## Embryogenic versus non-embryogenic Carica papaya callus: total proteome

Papaya calli able to give rise to somatic embryos were compared with calli that cannot, using whole-tissue extracts and label-free mass spectrometry. Somatic embryogenesis is induced by the synthetic auxin 2,4-D. GH3 enzymes conjugate auxins to amino acids and so can lower the free auxin level.

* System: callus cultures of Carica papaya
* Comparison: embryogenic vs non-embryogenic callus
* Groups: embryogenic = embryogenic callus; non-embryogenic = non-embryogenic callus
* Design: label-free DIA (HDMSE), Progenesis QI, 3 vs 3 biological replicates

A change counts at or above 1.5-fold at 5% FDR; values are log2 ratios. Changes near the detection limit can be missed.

Of 668 proteins tested, 137 were higher and 121 lower in “embryogenic” than in “non-embryogenic”.

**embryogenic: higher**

| Gene or accession | Name | Log2 ratio | Replicates agreeing | q |
| --- | --- | --- | --- | --- |
| evm.model.supercontig_92.72 | HIS triad family 3 | +7.9 | 3/3 | 4e-05 |
| evm.model.supercontig_567.1 | Agglutinin | +7.2 | 3/3 | 8e-06 |
| evm.model.supercontig_58.99 | Seed maturation | +7.1 | 2/2 | 0.0003 |
| evm.model.supercontig_20.157 | Bifunctional inhibitor lipid-transfer seed storage 2S albumin superfamily | +6.6 | 3/3 | 8e-07 |
| evm.model.supercontig_292.1 | Auxin-responsive GH3 family | +6.2 | 3/3 | 0.0002 |
| evm.model.supercontig_216.20 | Late embryogenesis abundant (LEA) | +6.2 | 3/3 | 8e-06 |
| evm.model.supercontig_58.77 | RmlC-like cupins superfamily | +6.2 | 3/3 | 3e-05 |
| evm.model.supercontig_48.180 | plant/protein (Protein of unknown function, DUF538) | +5.8 | 3/3 | 8e-06 |
| evm.TU.contig_29746.1 | glucoside glucohydrolase 2 | +5.2 | 3/3 | 3e-06 |
| evm.model.supercontig_83.17 | Agglutinin | +4.7 | 3/3 | 4e-07 |
| evm.model.supercontig_157.25 | Bifunctional inhibitor lipid-transfer seed storage 2S albumin superfamily | +4.2 | 3/3 | 4e-07 |
| evm.TU.contig_28829.1 | glucoside glucohydrolase 2 | +4.1 | 3/3 | 0.006 |
| evm.model.supercontig_40.66 | ARM repeat superfamily | +4.0 | 3/3 | 8e-07 |
| evm.model.supercontig_25.180 | GDSL-like lipase acylhydrolase superfamily | +3.9 | 3/3 | 8e-07 |
| evm.model.supercontig_190.4 | Pathogenesis-related thaumatin superfamily | +3.9 | 3/3 | 3e-05 |
| evm.model.supercontig_131.82 | RAB GTPase homolog A1F | +3.8 | 3/3 | 0.003 |
| evm.model.supercontig_18.158 | alpha beta-Hydrolases superfamily | +3.7 | 3/3 | 0.002 |
| evm.model.supercontig_6.74 | Auxin-responsive GH3 family | +3.6 | 3/3 | 4e-07 |
| evm.model.supercontig_25.179 | GDSL-like Lipase Acylhydrolase superfamily | +3.6 | 3/3 | 1e-05 |
| evm.model.supercontig_85.4 | Adenine nucleotide alpha hydrolases-like superfamily | +3.5 | 3/3 | 4e-05 |
| evm.model.supercontig_165.7 | RmlC-like cupins superfamily | +3.4 | 3/3 | 2e-06 |
| evm.model.supercontig_146.45 | Thioredoxin superfamily | +3.3 | 3/3 | 5e-06 |
| evm.model.supercontig_209.19 | late embryogenesis abundant domain-containing LEA domain-containing | +3.3 | 3/3 | 0.0009 |
| evm.model.supercontig_62.100 | like cupins superfamily | +3.3 | 3/3 | 1e-06 |
| evm.model.supercontig_157.26 | Bifunctional inhibitor lipid-transfer seed storage 2S albumin superfamily | +3.2 | 3/3 | 0.0001 |
| evm.model.supercontig_188.19 | pyrophosphorylase 4 | +3.0 | 3/3 | 0.006 |
| evm.model.supercontig_157.28 | Bifunctional inhibitor lipid-transfer seed storage 2S albumin superfamily | +2.9 | 3/3 | 0.0001 |
| evm.model.supercontig_165.8 | RmlC-like cupins superfamily | +2.9 | 3/3 | 3e-05 |
| evm.model.supercontig_54.82 | RmlC-like cupins superfamily | +2.8 | 3/3 | 2e-06 |
| evm.model.supercontig_77.85 | SOUL heme-binding family | +2.8 | 3/3 | 0.0002 |
| evm.model.supercontig_1.156 | Alpha-1,4-glucan- synthase family | +2.8 | 3/3 | 0.007 |
| evm.model.supercontig_83.14 | Agglutinin | +2.7 | 3/3 | 6e-05 |
| evm.model.supercontig_11.22 | cysteine synthase D2 | +2.7 | 3/3 | 6e-05 |
| evm.model.supercontig_2639.1 | Bifunctional inhibitor lipid-transfer seed storage 2S albumin superfamily | +2.6 | 3/3 | 6e-06 |
| evm.model.supercontig_179.10 | alpha beta-Hydrolases superfamily | +2.6 | 3/3 | 0.0001 |
| evm.model.supercontig_83.83 | Tyrosine transaminase family | +2.6 | 3/3 | 1e-06 |
| evm.model.supercontig_98.56 | Vacuolar protein sorting-associated protein 13 | +2.6 | 3/3 | 7e-05 |
| evm.model.supercontig_91.78 | transmembrane protein | +2.5 | 3/3 | 0.0008 |
| evm.model.supercontig_13.7 | phosphatase 2A subunit A2 | +2.5 | 3/3 | 5e-05 |
| evm.model.supercontig_52.151 | isopropylmalate dehydrogenase 1 | +2.5 | 3/3 | 0.0002 |
| evm.model.supercontig_808.3 | Bifunctional inhibitor lipid-transfer seed storage 2S albumin superfamily | +2.5 | 3/3 | 2e-05 |
| evm.model.supercontig_74.21 | glutathione peroxidase 6 | +2.4 | 3/3 | 5e-05 |
| evm.model.supercontig_19.93 | Peroxidase superfamily | +2.4 | 3/3 | 0.0005 |
| evm.model.supercontig_9.201 | glutathione S-transferase F4 | +2.3 | 3/3 | 8e-05 |
| evm.model.supercontig_152.35 | Eukaryotic aspartyl protease family | +2.3 | 3/3 | 9e-06 |
| evm.model.supercontig_19.67 | Fe superoxide dismutase 1 | +2.2 | 3/3 | 0.01 |
| evm.model.supercontig_259.6 | DEA(D H)-box RNA helicase family | +2.1 | 3/3 | 8e-05 |
| evm.model.supercontig_8.291 | Pyridoxal phosphate (PLP)-dependent transferases superfamily | +2.1 | 3/3 | 0.0005 |
| evm.model.supercontig_118.1 | isocitrate dehydrogenase | +2.1 | 3/3 | 0.004 |
| evm.model.supercontig_55.102 | Cysteine ases superfamily | +2.0 | 3/3 | 0.0005 |
| evm.model.supercontig_6.305 | Eukaryotic aspartyl protease family | +2.0 | 3/3 | 0.0006 |
| evm.model.supercontig_17.160 | GDSL-like Lipase Acylhydrolase superfamily | +1.9 | 3/3 | 7e-05 |
| evm.model.supercontig_13.153 | Tyrosyl-tRNA class bacterial mitochondrial | +1.9 | 3/3 | 0.001 |
| evm.model.supercontig_264.8 |  | +1.9 | 3/3 | 1e-05 |
| evm.model.supercontig_52.66 | Ras-related small GTP-binding family | +1.8 | 3/3 | 0.0004 |
| evm.TU.contig_30095.2 | Polyketide cyclase dehydrase and lipid transport superfamily | +1.8 | 3/3 | 3e-06 |
| evm.model.supercontig_97.98 | ubiquitin conjugating enzyme 8 | +1.8 | 3/3 | 0.0009 |
| evm.model.supercontig_53.140 | serine carboxypeptidase-like 12 | +1.7 | 3/3 | 0.0005 |
| evm.model.supercontig_331.1 | HOPW1-1-interacting 1 | +1.6 | 3/3 | 0.02 |
| evm.model.supercontig_73.67 | glutathione S-transferase TAU 8 | +1.6 | 3/3 | 4e-05 |
| evm.model.supercontig_1.380 | glutathione S-transferase TAU 18 | +1.5 | 3/3 | 0.0004 |
| evm.model.supercontig_95.9 | RNA-binding KH domain-containing | +1.5 | 3/3 | 0.005 |
| evm.model.supercontig_16.196 | delta(3,5),delta(2,4)-dienoyl- isomerase 1 | +1.4 | 3/3 | 0.0004 |
| evm.model.supercontig_33.52 | cytochrome family subfamily polypeptide 35 | +1.4 | 3/3 | 0.008 |
| evm.model.supercontig_107.112 | Chaperone htpG family | +1.4 | 3/3 | 0.0002 |
| evm.model.supercontig_59.101 | dehydratase family | +1.3 | 3/3 | 0.008 |
| evm.model.supercontig_1.329 | Glutathione S-transferase family | +1.3 | 3/3 | 0.0002 |
| evm.model.supercontig_50.116 | glutathione S-transferase F4 | +1.3 | 3/3 | 6e-05 |
| evm.model.supercontig_37.186 | Cyclophilin-like peptidyl-prolyl cis-trans isomerase family | +1.3 | 3/3 | 0.0005 |
| evm.model.supercontig_21.21 | FUMARASE 2 | +1.3 | 3/3 | 0.0008 |
| evm.model.supercontig_52.175 | phosphoenolpyruvate carboxylase 1 | +1.3 | 3/3 | 5e-05 |
| evm.model.supercontig_97.56 | thiazole biosynthetic chloroplast (ARA6) (THI1) (THI4) | +1.3 | 3/3 | 0.0006 |
| evm.model.supercontig_8.201 | TCP-1 cpn60 chaperonin family | +1.2 | 3/3 | 0.002 |
| evm.model.supercontig_72.54 | essential meiotic endonuclease 1A | +1.2 | 3/3 | 0.0008 |
| evm.model.supercontig_55.36 | general regulatory factor 9 | +1.2 | 3/3 | 0.0002 |
| evm.model.supercontig_119.100 | Peroxidase superfamily | +1.2 | 3/3 | 7e-05 |
| evm.model.supercontig_228.9 | cystatin B | +1.2 | 3/3 | 3e-05 |
| evm.model.supercontig_9.380 | cysteine synthase D2 | +1.2 | 3/3 | 0.004 |
| evm.model.supercontig_57.76 | pyrophosphorylase 1 | +1.2 | 3/3 | 0.001 |
| evm.TU.contig_26338.1 | 26S proteasome regulatory non-ATPase Rpn2 Psmd1 subunit | +1.1 | 3/3 | 0.0001 |
| evm.model.supercontig_130.34 | glyceraldehyde 3-phosphate dehydrogenase A subunit 2 | +1.1 | 3/3 | 8e-05 |
| evm.model.supercontig_216.23 | Undecaprenyl pyrophosphate synthetase family | +1.1 | 3/3 | 0.01 |
| evm.model.supercontig_23.10 | Cation transporter E1-E2 ATPase family | +1.1 | 3/3 | 0.03 |
| evm.model.supercontig_73.70 | glutathione S-transferase tau 7 | +1.0 | 3/3 | 0.0004 |
| evm.model.supercontig_139.79 | acyl- oxidase 2 | +1.0 | 3/3 | 0.03 |
| evm.model.supercontig_4.81 | glyceraldehyde 3-phosphate dehydrogenase A subunit 2 | +1.0 | 3/3 | 0.0002 |
| evm.model.supercontig_34.215 | N-terminal nucleophile aminohydrolases (Ntn hydrolases) superfamily | +1.0 | 3/3 | 0.004 |
| evm.model.supercontig_50.111 | 4-hydroxyphenylpyruvate dioxygenase | +1.0 | 3/3 | 0.0007 |
| evm.model.supercontig_2044.1 | Phosphoglycerate kinase family | +1.0 | 3/3 | 0.0006 |
| evm.TU.contig_39921.1 | Thioredoxin superfamily | +0.9 | 3/3 | 0.0003 |
| evm.model.supercontig_58.105 | plastid developmental DAG | +0.9 | 3/3 | 0.001 |
| evm.model.supercontig_2.126 | V1 subunit B | +0.9 | 3/3 | 0.01 |
| evm.model.supercontig_58.133 | Kunitz family trypsin and protease inhibitor | +0.9 | 3/3 | 0.0001 |
| evm.model.supercontig_197.1 | annexin 8 | +0.9 | 3/3 | 0.0007 |
| evm.model.supercontig_92.106 | lysine decarboxylase family | +0.9 | 3/3 | 0.001 |
| evm.model.supercontig_1.187 | Eukaryotic translation initiation factor 2 subunit 1 | +0.9 | 3/3 | 0.002 |
| evm.TU.contig_33773.1 | acyl- -binding domain 3 | +0.9 | 3/3 | 0.003 |
| evm.model.supercontig_1.280 | peptidase M1 family | +0.9 | 3/3 | 0.01 |
| evm.model.supercontig_58.104 | cysteine synthase D2 | +0.9 | 3/3 | 0.002 |
| evm.model.supercontig_130.25 | prohibitin 2 | +0.9 | 3/3 | 0.001 |
| evm.model.supercontig_1180.1 | Phosphofructokinase family | +0.9 | 3/3 | 0.004 |
| evm.model.supercontig_39.91 | D-3-phosphoglycerate dehydrogenase | +0.9 | 3/3 | 0.04 |
| evm.model.supercontig_46.134 |  | +0.9 | 3/3 | 0.01 |
| evm.model.supercontig_48.43 | MIRO-related GTP-ase 1 | +0.8 | 3/3 | 0.04 |
| evm.model.supercontig_166.28 | peroxisomal 3-keto-acyl- thiolase 2 | +0.8 | 3/3 | 0.005 |
| evm.model.supercontig_77.103 | glutathione S-transferase TAU 25 | +0.8 | 3/3 | 0.0002 |
| evm.TU.contig_27491.2 | Cytidine deoxycytidylate deaminase family | +0.8 | 3/3 | 0.001 |
| evm.model.supercontig_46.176 | Heat shock 70 (Hsp 70) family | +0.8 | 3/3 | 0.03 |
| evm.model.supercontig_40.72 | NADP-malic enzyme 3 | +0.8 | 3/3 | 0.001 |
| evm.model.supercontig_26.144 | Oxidoreductase family | +0.8 | 3/3 | 0.005 |
| evm.model.supercontig_572.2 | alpha beta-Hydrolases superfamily | +0.8 | 3/3 | 0.001 |
| evm.model.supercontig_6.311 | aconitase 1 | +0.8 | 3/3 | 0.001 |
| evm.model.supercontig_3499.1 | Pyruvate kinase family | +0.8 | 3/3 | 0.006 |
| evm.model.supercontig_28.141 | DEA(D H)-box RNA helicase family | +0.7 | 3/3 | 0.0005 |
| evm.model.supercontig_56.65 | Adenine nucleotide alpha hydrolases-like superfamily | +0.7 | 3/3 | 0.0005 |
| evm.TU.contig_30861.1 | NAD(P)-binding Rossmann-fold superfamily | +0.7 | 3/3 | 0.0006 |
| evm.model.supercontig_69.55 | Cysteine Histidine-rich C1 domain family | +0.7 | 3/3 | 0.001 |
| evm.model.supercontig_25.174 | 40s ribosomal SA B | +0.7 | 3/3 | 0.0008 |
| evm.model.supercontig_20.39 | Heat shock 70 (Hsp 70) family | +0.7 | 3/3 | 0.006 |
| evm.model.supercontig_131.61 | RNA-binding (RRM RBD RNP motifs) family | +0.7 | 3/3 | 0.0006 |
| evm.model.supercontig_97.104 | phosphoenolpyruvate carboxylase 1 | +0.7 | 3/3 | 0.0005 |
| evm.model.supercontig_55.1 | like zinc-binding alcohol dehydrogenase family | +0.7 | 3/3 | 0.001 |
| evm.model.supercontig_157.30 | UDP-Glycosyltransferase superfamily | +0.7 | 3/3 | 0.01 |
| evm.model.supercontig_298.1 | glutamine synthetase 2 | +0.7 | 3/3 | 0.001 |
| evm.model.supercontig_19.134 | ferritin 4 | +0.7 | 3/3 | 0.0008 |
| evm.TU.contig_31439.1 | RNA-binding KH domain-containing | +0.7 | 3/3 | 0.001 |
| evm.model.supercontig_2.389 | SUMO-activating enzyme 2 | +0.7 | 3/3 | 0.001 |
| evm.model.supercontig_4842.1 | annexin 8 | +0.7 | 3/3 | 0.0007 |
| evm.model.supercontig_49.110 | endoribonuclease E | +0.7 | 3/3 | 0.03 |
| evm.model.supercontig_46.155 | Cytosol aminopeptidase family | +0.6 | 3/3 | 0.0003 |
| evm.model.supercontig_36.68 | phosphoglucose isomerase 1 | +0.6 | 3/3 | 0.003 |
| evm.model.supercontig_113.27 | Translation elongation factor gamma chain | +0.6 | 3/3 | 0.004 |
| evm.model.supercontig_999.3 | TCP-1 cpn60 chaperonin family | +0.6 | 3/3 | 0.02 |
| evm.model.supercontig_157.47 | serine hydroxymethyltransferase 2 | +0.6 | 3/3 | 0.01 |
| evm.model.supercontig_117.61 | cysteine synthase D2 | +0.6 | 3/3 | 0.0008 |
| evm.model.supercontig_6.278 | N-terminal nucleophile aminohydrolases (Ntn hydrolases) superfamily | +0.6 | 3/3 | 0.001 |
| evm.model.supercontig_124.36 | aldehyde dehydrogenase 2B4 | +0.6 | 3/3 | 0.0004 |

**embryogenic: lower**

| Gene or accession | Protein | Log2 ratio | Replicates agreeing | q |
| --- | --- | --- | --- | --- |
| evm.model.supercontig_81.53 | UDP-Glycosyltransferase superfamily | -5.8 | 3/3 | 3e-05 |
| evm.model.supercontig_42.139 | Alcohol dehydrogenase | -5.0 | 3/3 | 8e-06 |
| evm.model.supercontig_113.54 | 60S Ribosomal protein L13 | -5.0 | 3/3 | 9e-05 |
| evm.model.supercontig_163.30 | RAB GTPase homolog 8 | -4.5 | 2/2 | 0.02 |
| evm.model.supercontig_12.233 | IAA carboxylmethyltransferase 1 | -4.5 | 3/3 | 6e-05 |
| evm.model.supercontig_5.200 | S-adenosyl-L-methionine-dependent methyltransferases superfamily | -4.0 | 3/3 | 0.0003 |
| evm.model.supercontig_6.184 | alpha beta-Hydrolases superfamily | -3.9 | 3/3 | 0.0001 |
| evm.model.supercontig_5.161 | RAB GTPASE HOMOLOG B18 | -3.7 | 3/3 | 0.01 |
| evm.model.supercontig_176.21 | vacuolar H+-pyrophosphatase 2 | -3.5 | 3/3 | 0.0003 |
| evm.model.supercontig_32.51 | breast basic conserved 1 | -3.5 | 3/3 | 0.004 |
| evm.model.supercontig_151.18 | Plant invertase pectin methylesterase inhibitor superfamily | -3.3 | 3/3 | 0.0002 |
| evm.model.supercontig_12.222 | Bifunctional inhibitor lipid-transfer seed storage 2S albumin superfamily | -3.2 | 3/3 | 0.0007 |
| evm.model.supercontig_505.5 | AGAMOUS-like 62 | -3.2 | 3/3 | 0.008 |
| evm.model.supercontig_770.2 | carbonic anhydrase 1 | -3.1 | 3/3 | 5e-07 |
| evm.model.supercontig_42.87 | Peroxidase superfamily | -3.1 | 3/3 | 6e-05 |
| evm.model.supercontig_1.388 | UDP-XYL synthase 6 | -3.1 | 3/3 | 0.04 |
| evm.model.supercontig_22.63 | Ras-related small GTP-binding family | -3.0 | 3/3 | 0.0008 |
| evm.TU.contig_37837.1 | SEC14 cytosolic factor family phosphoglyceride transfer family | -3.0 | 3/3 | 0.03 |
| evm.model.supercontig_283.2 | Lipase PLAT LH2 family | -2.9 | 3/3 | 4e-05 |
| evm.model.supercontig_170.35 | phosphomannomutase | -2.8 | 3/3 | 0.002 |
| evm.TU.contig_31827.1 | Eukaryotic aspartyl protease family | -2.8 | 3/3 | 8e-05 |
| evm.model.supercontig_5.334 | Matrixin family | -2.7 | 3/3 | 5e-05 |
| evm.model.supercontig_97.109 | D-mannose binding lectin with Apple-like carbohydrate-binding domain-containing | -2.5 | 3/3 | 6e-05 |
| evm.model.supercontig_415.1 | cyclophilin 5 | -2.4 | 2/2 | 0.008 |
| evm.model.supercontig_42.86 | Peroxidase superfamily | -2.3 | 3/3 | 3e-05 |
| evm.model.supercontig_184.10 | chitinase A | -2.2 | 3/3 | 3e-05 |
| evm.model.supercontig_1476.3 | pathogenesis-related 4 | -2.1 | 3/3 | 0.001 |
| evm.model.supercontig_1476.2 | pathogenesis-related 4 | -2.1 | 3/3 | 1e-05 |
| evm.model.supercontig_30.65 | plasma-membrane associated cation-binding 1 | -2.0 | 3/3 | 6e-05 |
| evm.model.supercontig_12.208 | Pathogenesis-related thaumatin superfamily | -2.0 | 3/3 | 9e-06 |
| evm.model.supercontig_230.2 | RAB GTPase homolog H1E | -2.0 | 3/3 | 0.04 |
| evm.model.supercontig_677.4 | FAD-binding Berberine family | -1.9 | 3/3 | 2e-05 |
| evm.model.supercontig_200.16 | Granulin repeat cysteine protease family | -1.9 | 3/3 | 5e-05 |
| evm.model.supercontig_677.5 | FAD-binding Berberine family | -1.9 | 3/3 | 8e-06 |
| evm.model.supercontig_39.80 | GDSL-like Lipase Acylhydrolase superfamily | -1.9 | 3/3 | 8e-05 |
| evm.model.supercontig_64.102 | stromal ascorbate peroxidase | -1.8 | 3/3 | 0.0001 |
| evm.model.supercontig_1.364 | actin depolymerizing factor 1 | -1.8 | 3/3 | 4e-05 |
| evm.model.supercontig_0.14 | beta-D-xylosidase 4 | -1.8 | 3/3 | 4e-05 |
| evm.model.supercontig_130.78 | GDSL-like Lipase Acylhydrolase superfamily | -1.8 | 3/3 | 0.0002 |
| evm.model.supercontig_17.178 | hipl2 precursor | -1.8 | 3/3 | 0.0001 |
| evm.model.supercontig_43.88 | Target of Myb 1 | -1.7 | 3/3 | 0.001 |
| evm.model.supercontig_116.34 | pfkB-like carbohydrate kinase family | -1.7 | 3/3 | 6e-05 |
| evm.model.supercontig_52.153 | RAB GTPase homolog A1B | -1.7 | 3/3 | 0.05 |
| evm.model.supercontig_165.4 | FASCICLIN-like arabinogalactan 6 | -1.7 | 3/3 | 0.002 |
| evm.model.supercontig_20.227 | aspartate aminotransferase | -1.6 | 3/3 | 0.0008 |
| evm.model.supercontig_79.38 | AMP-dependent synthetase and ligase family | -1.6 | 3/3 | 0.0006 |
| evm.model.supercontig_10.53 | HXXXD-type acyl-transferase family | -1.5 | 3/3 | 0.02 |
| evm.model.supercontig_165.35 | ATP citrate lyase (ACL) family | -1.5 | 3/3 | 3e-05 |
| evm.TU.contig_27001.2 | CAP (Cysteine-rich secretory Antigen and Pathogenesis-related 1 ) superfamily | -1.5 | 3/3 | 3e-05 |
| evm.model.supercontig_2.74 | tRNA synthetase class I ( M and V) family | -1.5 | 3/3 | 0.0001 |
| evm.model.supercontig_20.58 | pyrophosphorylase 6 | -1.5 | 3/3 | 0.03 |
| evm.model.supercontig_29.122 | Cupredoxin superfamily | -1.5 | 3/3 | 0.0002 |
| evm.TU.contig_39307.1 | Sec14p-like phosphatidylinositol transfer family | -1.4 | 3/3 | 0.001 |
| evm.model.supercontig_1377.1 |  | -1.3 | 3/3 | 3e-05 |
| evm.model.supercontig_728.2 | histidine-containing phosphotransmitter 2 | -1.3 | 3/3 | 0.0004 |
| evm.TU.contig_34651.1 | Heat shock 70 (Hsp 70) family | -1.3 | 3/3 | 0.0004 |
| evm.model.supercontig_3.274 | enolase 1 | -1.3 | 3/3 | 7e-05 |
| evm.model.supercontig_29.25 | nucleotide-rhamnose synthase epimerase-reductase | -1.3 | 3/3 | 0.0005 |
| evm.model.supercontig_6.53 | Subtilase family | -1.2 | 3/3 | 1e-05 |
| evm.model.supercontig_51.147 | Glycosyl hydrolase family | -1.2 | 3/3 | 0.0004 |
| evm.model.supercontig_120.1 | O-Glycosyl hydrolases family 17 | -1.2 | 3/3 | 0.0006 |
| evm.model.supercontig_40.16 | Eukaryotic aspartyl protease family | -1.2 | 3/3 | 0.004 |
| evm.model.supercontig_56.23 |  | -1.2 | 3/3 | 0.006 |
| evm.model.supercontig_5.123 | eukaryotic translation initiation factor 4A1 | -1.2 | 3/3 | 0.0006 |
| evm.model.supercontig_13.286 | Ribosomal L23 L15e family | -1.2 | 3/3 | 0.003 |
| evm.model.supercontig_97.106 | D-mannose binding lectin with Apple-like carbohydrate-binding domain-containing | -1.2 | 3/3 | 0.006 |
| evm.model.supercontig_108.71 | Sucrase ferredoxin-like family | -1.2 | 3/3 | 0.01 |
| evm.model.supercontig_179.17 | general regulatory factor 3 | -1.1 | 3/3 | 3e-05 |
| evm.model.supercontig_540.2 | NADPH:quinone oxidoreductase | -1.1 | 3/3 | 6e-05 |
| evm.model.supercontig_9.297 | pfkB-like carbohydrate kinase family | -1.1 | 3/3 | 0.001 |
| evm.model.supercontig_117.78 | Ribose 5-phosphate type A | -1.0 | 3/3 | 0.007 |
| evm.model.supercontig_2.431 | Pleckstrin homology (PH) domain superfamily | -1.0 | 3/3 | 0.03 |
| evm.model.supercontig_129.58 | branched-chain amino acid transaminase 2 | -1.0 | 3/3 | 0.008 |
| evm.model.supercontig_20.71 | aspartate aminotransferase | -1.0 | 3/3 | 0.003 |
| evm.model.supercontig_1815.1 | NAP1-related 1 | -1.0 | 3/3 | 0.004 |
| evm.model.supercontig_143.7 | Pectinacetylesterase family | -1.0 | 3/3 | 0.03 |
| evm.model.supercontig_128.57 | Dihydrolipoamide long form | -1.0 | 3/3 | 0.001 |
| evm.model.supercontig_17.191 |  | -1.0 | 3/3 | 0.008 |
| evm.model.supercontig_13.23 | Eukaryotic aspartyl protease family | -1.0 | 3/3 | 0.01 |
| evm.model.supercontig_1008.1 | NAD(P)-binding Rossmann-fold superfamily | -0.9 | 3/3 | 0.01 |
| evm.model.supercontig_30.147 | clathrin adaptor complexes medium subunit family | -0.9 | 3/3 | 0.02 |
| evm.model.supercontig_81.140 | triosephosphate isomerase | -0.9 | 3/3 | 0.0003 |
| evm.model.supercontig_25.194 | pectin methylesterase 3 | -0.9 | 3/3 | 0.0001 |
| evm.model.supercontig_162.16 | rotamase cyclophilin 2 | -0.9 | 3/3 | 0.003 |
| evm.model.supercontig_12.146 | FASCICLIN-like arabinogalactan 1 | -0.9 | 3/3 | 0.0001 |
| evm.model.supercontig_1199.1 | Dihydrolipoamide succinyltransferase | -0.9 | 3/3 | 0.009 |
| evm.model.supercontig_69.45 | beta carbonic anhydrase 4 | -0.9 | 3/3 | 0.02 |
| evm.model.supercontig_151.53 | importin alpha isoform 1 | -0.9 | 3/3 | 0.04 |
| evm.model.supercontig_85.87 | hypothetical protein AT5G06830 | -0.8 | 3/3 | 0.05 |
| evm.model.supercontig_4.43 | MA3 domain-containing | -0.8 | 3/3 | 0.02 |
| evm.TU.contig_30593.1 | ascorbate peroxidase 1 | -0.8 | 3/3 | 0.0005 |
| evm.model.supercontig_70.24 | Cystathionine beta-synthase (CBS) family | -0.8 | 3/3 | 0.0002 |
| evm.model.supercontig_26.234 | SKU5 similar 5 | -0.8 | 3/3 | 0.0003 |
| evm.model.supercontig_85.41 | Disease resistance-responsive (dirigent ) family | -0.8 | 3/3 | 0.002 |
| evm.model.supercontig_107.41 | membrane-associated progesterone binding 3 | -0.8 | 3/3 | 0.002 |
| evm.model.supercontig_132.67 | Germin-like protein | -0.8 | 3/3 | 0.0004 |
| evm.model.supercontig_1516.1 | Lipase PLAT LH2 family | -0.8 | 3/3 | 0.02 |
| evm.model.supercontig_755.2 | mitochondrial HSO70 2 | -0.7 | 3/3 | 0.002 |
| evm.model.supercontig_116.73 | glutamine synthetase 1 4 | -0.7 | 3/3 | 0.01 |
| evm.model.supercontig_108.22 | nijmegen breakage syndrome 1 | -0.7 | 3/3 | 0.001 |
| evm.model.supercontig_182.15 | S-formylglutathione hydrolase | -0.7 | 3/3 | 0.004 |
| evm.model.supercontig_233.7 | Afadin alpha-actinin-binding | -0.7 | 3/3 | 0.03 |
| evm.model.supercontig_70.14 | 6-phosphogluconate dehydrogenase family | -0.7 | 3/3 | 0.0001 |
| evm.model.supercontig_8.154 | cytochrome B5 isoform B | -0.7 | 3/3 | 0.004 |
| evm.model.supercontig_21.158 | Granulin repeat cysteine protease family | -0.7 | 3/3 | 0.0005 |
| evm.model.supercontig_36.140 | general regulatory factor 11 | -0.7 | 3/3 | 0.01 |
| evm.model.supercontig_60.52 | ATP synthase D chain | -0.7 | 3/3 | 0.02 |
| evm.model.supercontig_139.46 | ascorbate peroxidase 1 | -0.7 | 3/3 | 0.002 |
| evm.model.supercontig_77.83 | glyoxalase II 3 | -0.7 | 3/3 | 0.004 |
| evm.model.supercontig_113.23 | ATP binding leucine-tRNA ligases aminoacyl-tRNA ligase | -0.7 | 3/3 | 0.009 |
| evm.model.supercontig_160.2 | phosphoenolpyruvate carboxykinase 1 | -0.7 | 3/3 | 0.05 |
| evm.model.supercontig_70.83 | vacuolar ATP synthase subunit C (VATC) V-ATPase C subunit vacuolar proton pump C subunit (DET3) | -0.7 | 3/3 | 0.004 |
| evm.model.supercontig_78.33 | profilin 1 | -0.6 | 3/3 | 0.0008 |
| evm.model.supercontig_36.169 | general regulatory factor 2 | -0.6 | 3/3 | 0.02 |
| evm.TU.contig_30992.3 | Plastid-lipid associated PAP fibrillin family | -0.6 | 3/3 | 0.005 |
| evm.model.supercontig_80.38 | aluminum induced with YGL and LRDR motifs | -0.6 | 3/3 | 0.02 |
| evm.model.supercontig_677.7 | FAD-binding Berberine family | -0.6 | 3/3 | 0.04 |
| evm.model.supercontig_160.8 | Tubulin family | -0.6 | 3/3 | 0.02 |
| evm.model.supercontig_1196.1 | Ribosomal L11 family | -0.6 | 3/3 | 0.007 |
| evm.model.supercontig_112.96 | kinase with tetratricopeptide repeat domain-containing | -0.6 | 3/3 | 0.05 |
| evm.model.supercontig_51.135 | Tubulin family | -0.6 | 3/3 | 0.04 |

Seed-type proteins dominate the increases in embryogenic callus: 2S albumins, cupin-family storage proteins, late embryogenesis abundant proteins and a seed maturation protein. Two auxin-responsive GH3 proteins are also higher. Several defence proteins, including pathogenesis-related 4 proteins, chitinase A and peroxidases, are lower; part of the difference may reflect embryos forming within the embryogenic tissue rather than a change within one cell type.